**DAK1 – Dihydroxyacetone kinase 1, Saccharomyces cerevisiae**

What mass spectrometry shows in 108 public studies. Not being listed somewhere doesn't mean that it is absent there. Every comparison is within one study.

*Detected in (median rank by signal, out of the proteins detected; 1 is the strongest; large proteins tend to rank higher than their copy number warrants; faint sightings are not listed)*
• meiotic cells; no. 190 of 2600 (1 study)
• colonies; no. 270 of 2500 (1 study)
• cultured cells; no. 320 of 2800 (95 studies, middle half 240 to 420)
• yeast bread (Triticum aestivum with Saccharomyces cerevisiae); no. 820 of 1400 (1 study)

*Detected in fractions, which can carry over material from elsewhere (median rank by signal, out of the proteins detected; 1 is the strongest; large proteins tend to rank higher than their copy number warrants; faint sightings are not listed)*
• cultured cells, vacuoles; no. 250 of 1200 (2 studies, 240 to 260)
• cultured cells, cytosol; no. 380 of 2600 (1 study)
• cultured cells, soluble fraction; no. 400 of 2700 (3 studies, 210 to 460)
• cultured cells, insoluble fraction; no. 710 of 3000 (2 studies, 700 to 710)
• cultured cells, nucleus; no. 950 of 3400 (1 study)
• cultured cells, chromatin; no. 1100 of 4000 (1 study)

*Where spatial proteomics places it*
• cytosol; yeast cells

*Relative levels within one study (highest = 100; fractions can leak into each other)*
• fractions of cultured cells: whole 100, ER membranes, Rtn1 immunoisolation 17, crude membranes 13, carbonate-washed membranes 9
• fractions of cultured cells: 100 kDa filter retentate 100, 50 kDa filter retentate 39, 30 kDa filter retentate 18
• fractions of cultured cells: cytosol 100, 3,000 g pellet 26, 12,000 g pellet 21, 1,000 g pellet 21, down to 78,000 g pellet 1

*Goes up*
• 24 h vs start of fermentation, in Saccharomyces cerevisiae yeast cells in beer fermentation: 1.7x (n=2)
• tunicamycin (4 h) vs untreated, in wild-type Saccharomyces cerevisiae cells grown in SCD medium: 2.5x (n=4)
• tunicamycin (4 h) vs untreated, in rpn4 deletion cells, in wild-type Saccharomyces cerevisiae cells grown in SCD medium: 1.9x (n=4)
• 37 °C for 30 min then recovery at 25 °C vs 25 °C, in soluble fraction of Saccharomyces cerevisiae cultures: 1.5x (n=3)
• 42 °C for 60 min vs 25 °C, wild type, in Saccharomyces cerevisiae cells: 1.5x (n=3)
• 37 °C for 60 min vs 25 °C, wild type, in Saccharomyces cerevisiae cells: 2.2x (n=2)
• 42 °C for 60 min vs 25 °C, Hsf1-depleted Msn2/4-deleted cells, in Saccharomyces cerevisiae cells: 2x (n=3)
• 37 °C for 60 min vs 25 °C, Hsf1-depleted Msn2/4-deleted cells, in Saccharomyces cerevisiae cells: 1.6x (n=3)
• 42 °C for 30 min vs 25 °C, Hsf1-depleted Msn2/4-deleted cells, in Saccharomyces cerevisiae anchor-away strain cells: 1.5x (n=3)
• GC7 vs no GC7, both in spe1 deletion under 6 h nitrogen starvation, in Saccharomyces cerevisiae BY4741 yeast cells: 1.7x (n=4)
• ubc4 deletion vs wild type, in exponentially growing Saccharomyces cerevisiae W303 cells in YEPD medium at 25 °C: 1.3x (n=3)
• 41°C for 4 h vs 25°C, in wild-type, in Saccharomyces cerevisiae BY4741 cells grown in YPD: 2.5x (n=3)
• heat stress (39 C) vs unstressed, in formaldehyde cross-linked total lysate (low-speed clarified) of Saccharomyces cerevisiae cells expressing Myc-tagged Tpk3: 2.5x (n=3)
• heat stress (39 C) vs unstressed, supernatant fraction, in high-speed sedimentation fractions of cross-linked lysate of Saccharomyces cerevisiae cells expressing Myc-tagged Tpk3: 1.7x (n=3)
• desiccated and rehydrated soluble fraction vs total lysate, in clarified lysate of Saccharomyces cerevisiae BY4742 cells from log-phase culture: 1.8x (n=3)
• 8 mM DTT (2 h) vs untreated, in whole-cell homogenate of Saccharomyces cerevisiae (strain SSY122) cells grown in SCD medium: 1.9x (n=3)
• 2 ug/ml tunicamycin (3 h) vs untreated, in whole-cell homogenate of Saccharomyces cerevisiae (strain SSY122) cells grown in SCD medium: 2x (n=3)
• ethanol vs glucose as carbon source, wild type, in Saccharomyces cerevisiae cells: 1.6x (n=4)
• 37 °C vs 23 °C in wild type, in mitochondria isolated from Saccharomyces cerevisiae YPH499 cells: 2x (n=4)

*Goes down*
• nitrogen limitation (C/N 30) vs carbon limitation, in Saccharomyces cerevisiae chemostat cultures at dilution rate 0.2 per hour: 1.4x (n=2)
• nitrogen limitation (C/N 50) vs carbon limitation, in Saccharomyces cerevisiae chemostat cultures at dilution rate 0.2 per hour: 1.5x (n=2)
• Hsf1 depletion with Msn2/Msn4 deletion vs wild type, at 37 °C for 60 min, in Saccharomyces cerevisiae cells: 1.7x (n=2)
• Hsf1 depletion with Msn2/Msn4 deletion vs wild type, at 42 °C for 60 min, in Saccharomyces cerevisiae cells: 1.8x (n=3)
• 0.45 mM H2O2 (15 min) vs untreated, monosome fraction, in sucrose gradient fractions of formaldehyde-crosslinked cytoplasmic extracts from Saccharomyces cerevisiae BY4741 cells: 2.4x (n=4)
• 10 mM 3-AT (15 min) vs untreated, monosome fraction, in sucrose gradient fractions of formaldehyde-crosslinked cytoplasmic extracts from Saccharomyces cerevisiae BY4741 cells: 2.5x (n=4)
• 2 h recovery vs YPE growth, wild type, in Saccharomyces cerevisiae cells: 1.6x (n=3)
• pho81 deletion vs wild type, both under phosphate starvation, in Saccharomyces cerevisiae W303-derived yeast cells: 1.7x (n=3)
• oleate vs glucose as carbon source, in whole cells of Saccharomyces cerevisiae strain BY4741: 2.1x (n=4)

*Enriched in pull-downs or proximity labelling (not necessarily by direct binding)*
• HA-PUB1 mutant N pull-down vs background control pull-down, in anti-HA pull-downs from Saccharomyces cerevisiae cell lysates: 2.9x (n=5)

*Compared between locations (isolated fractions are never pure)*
• Elo3-isolated ER membranes vs whole cell lysate, in Saccharomyces cerevisiae cells expressing Elo3 bait grown in SCD complete medium: 6.8x lower (n=3)
• Rtn1-isolated ER membranes vs whole cell lysate, in Saccharomyces cerevisiae cells expressing Rtn1 bait grown in SCD complete medium: 5.6x lower (n=3)

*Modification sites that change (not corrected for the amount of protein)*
• S365 phosphorylation (P54838): 8 days of starvation vs exponential growth, both untreated, in Saccharomyces cerevisiae cells grown in SD medium: 3x higher (n=3)